## Homo sapiens Histone H2B type 1-C/E/F/G/I (H2BC4) [P62807]

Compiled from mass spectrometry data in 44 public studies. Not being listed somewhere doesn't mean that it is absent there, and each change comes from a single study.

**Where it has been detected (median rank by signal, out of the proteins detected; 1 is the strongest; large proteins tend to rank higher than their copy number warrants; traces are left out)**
* HSC-6 cells  #1 of 3200 (1 study)
* SK-N-BE(2)-C cells  #2 of 4700 (1 study)
* exocrine pancreas  #3 of 6700 (1 study)
* RCC4 cells  #3 of 6300 (1 study)
* PEO1 cells  #3 of 6300 (1 study)
* OVCAR-3 cells  #6 of 7300 (1 study)
* SCC-25 cells  #4 of 3300 (1 study)
* AML blasts  #6 of 5000 (1 study)
* naive T cells  #7 of 5400 (1 study)
* OV231 cells  #9 of 7200 (1 study)
* SK-N-BE(2) cells  #8 of 5600 (1 study)
* CD34+ bone marrow cells  #7 of 4100 (1 study)
* memory T cells  #10 of 5500 (1 study)
* OPM-2 cells  #14 of 8100 (1 study)
* LP-1 cells  #16 of 8100 (1 study)
* MCF7-TR cells  #7 of 1300 (1 study)
* SK-N-BE(2) cells (Homo sapiens with Human alphaherpesvirus 3)  #15 of 5600 (1 study)
* OMM2.3 cells  #12 of 3300 (1 study)
* embryoid bodies  #25 of 9500 (1 study)
* OV81.2 cells  #28 of 7200 (1 study)
* glioma stem cells  #39 of 3600 (1 study)
* C-33 A cells  #42 of 1400 (1 study)
* HEK293T cells (Homo sapiens with Human immunodeficiency virus 1)  #34 of 880 (1 study)
* medulloblastoma  #120 of 7200 (1 study)
* muscle-tendon tissue  #83 of 3000 (1 study)
* urinary bladder  #110 of 4600 (1 study)
* PANC-1 and stellate cell co-culture  #78 of 2200 (1 study)
* HEK293T cells (Homo sapiens with Human immunodeficiency virus 2)  #50 of 890 (1 study)
* SiHa cells  #87 of 1400 (1 study)
* BeWo b30 cells  #140 of 3400 (1 study)
* pancreatic stellate cells  #91 of 1000 (1 study)
* ovarian tumor  #390 of 7300 (1 study)
* HepaRG cells  #440 of 2200 (1 study)
* monocytes  #1400 of 3900 (1 study)

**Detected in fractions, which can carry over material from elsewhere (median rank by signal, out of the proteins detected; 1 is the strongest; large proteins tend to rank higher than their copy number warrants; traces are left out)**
* naive pluripotent stem cells, chromatin  #1 of 5600 (1 study)
* T cells, extracellular vesicles  #1 of 560 (1 study)
* AGS cells, extracellular vesicles (Homo sapiens with Helicobacter pylori)  #2 of 1600 (1 study)
* AGS cells, extracellular vesicles  #2 of 1400 (1 study)
* Jurkat cells, extracellular vesicles  #3 of 1600 (1 study)
* HCT116 cells, nucleoli  #3 of 970 (1 study)
* ARPE-19 cells, extracellular vesicles  #5 of 1700 (1 study)
* HEK293 cells, chromatin  #15 of 4500 (1 study)
* liver, RIPA-soluble fraction  #14 of 2200 (1 study)
* liver, RIPA-insoluble fraction  #28 of 1600 (1 study)
* iPSC-derived cardiac fibroblast matrix, decellularized extracellular matrix  #76 of 5700 (1 study)
* neutrophils, cytosol  #43 of 450 (1 study)
* HepG2 cells, culture medium  #100 of 1100 (1 study)
* HIPEC cells, extracellular vesicles (Homo sapiens with Human betaherpesvirus 5)  #410 of 2300 (1 study)
* HIPEC cells, extracellular vesicles  #420 of 2200 (1 study)

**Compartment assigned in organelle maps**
* nucleus  HEK293 cells

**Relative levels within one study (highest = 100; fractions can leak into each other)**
* fractions of DiFi cells: heavy extracellular vesicles 100, non-vesicular fraction 13, extracellular vesicles 3

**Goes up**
* RIPA-insoluble protein fraction of human liver tissue; severe alcohol-related hepatitis vs healthy liver: 3.3x (n=11)

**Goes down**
* human K562 chronic myeloid leukemia cells and their imatinib-resistant derivative ImR; imatinib-resistant ImR vs parental K562, both drug-free: 1.8x (n=4)
* skin biopsies of human volunteers and psoriasis patients; psoriatic lesional skin vs healthy skin: 4.2x (n=5)
* skin biopsies of human volunteers and psoriasis patients; lesional vs normally looking skin of psoriasis patients: 4.7x (n=5)

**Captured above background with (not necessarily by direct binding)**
* GFP pull-downs from chromatin-enriched fractions of human cells; GFP-ELOF1 pull-down vs GFP alone, untreated: 9.8x (n=4)
* GFP pull-downs from chromatin-enriched fractions of human cells; GFP-ELOF1 pull-down vs GFP alone, after UV: 11x (n=4)
* GFP pull-downs from chromatin-enriched fractions of human cells; mutant GFP-ELOF1 pull-down vs GFP alone, untreated: 13x (n=4)
* GFP pull-downs from chromatin-enriched fractions of human cells; mutant GFP-ELOF1 pull-down vs GFP alone, after UV: 13x (n=4)
* anti-GFP pull-downs from human HEK293T cells expressing EGFP-RBM10 vs anti-GFP pull-downs from human HEK293T cells expressing EGFP; EGFP-RBM10 pull-down vs EGFP alone, both untreated: 2.7x (n=3)
* immunoprecipitates from human induced pluripotent stem cells; anti-FUS IP vs anti-Flag control IP, wild-type, arsenite-stressed: quantified only in WT arsenite FUS IP (n=3)
* anti-tag immunoprecipitates from human neural stem cells; histone H3.3 G34R pull-down vs control pull-down: quantified only in H3.3 G34R (n=2)

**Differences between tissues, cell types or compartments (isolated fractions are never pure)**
* conditioned medium of human DiFi colorectal cancer cells; exomeres vs extracellular vesicle pellet, 2D culture: 2.2x higher (n=3)
* conditioned medium of human DiFi colorectal cancer cells; supermeres vs extracellular vesicle pellet, 2D culture: 2.2x lower (n=3)
* conditioned medium of human DiFi colorectal cancer cells; supermeres vs extracellular vesicle pellet, 3D culture: 3.5x lower (n=3)
* conditioned medium of human DiFi colorectal cancer cells grown in a 3D hollow-fiber bioreactor; heavy EVs vs small EVs: 63x higher (n=4)
* conditioned medium of human DiFi colorectal cancer cells grown in a 3D hollow-fiber bioreactor; non-vesicular fraction vs small EVs: 3.8x higher (n=4)
* Homo sapiens; SCC-25 cells vs HSC-6 cells: 1.7x lower (n=3)

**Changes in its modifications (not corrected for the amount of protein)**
* K21 acetylation (P62807): human HAP1 cells; MS-275 (3 µM, 24 h) vs untreated: 2.3x higher (n=3)
* K6 acetylation (P62807): human HAP1 cells; MS-275 (3 µM, 6 h) vs untreated: 1.8x higher (n=3)
* K6 acetylation (P62807): human HAP1 cells; MS-275 (3 µM, 24 h) vs untreated: 6.2x higher (n=3)